**SHexCer 36:0;O2**

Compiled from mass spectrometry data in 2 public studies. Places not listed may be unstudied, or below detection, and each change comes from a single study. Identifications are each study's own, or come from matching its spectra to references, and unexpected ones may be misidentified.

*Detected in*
* superior frontal grey matter (Homo sapiens); 1 study
* superior frontal white matter (Homo sapiens); 1 study
* superior parietal grey matter (Homo sapiens); 1 study
* superior parietal white matter (Homo sapiens); 1 study
* brain (Mesocricetus auratus); 1 study